== gst-1 (Glutathione transferase), Neurospora crassa ==

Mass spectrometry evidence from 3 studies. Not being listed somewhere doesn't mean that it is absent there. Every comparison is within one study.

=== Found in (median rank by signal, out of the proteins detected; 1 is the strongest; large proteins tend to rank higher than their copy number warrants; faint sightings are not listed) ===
• cultured cells  rank 920 of 3200 (2 studies, 650 to 1200)
• mycelium  rank 1000 of 3600 (1 study)
• conidia  rank 1500 of 3600 (1 study)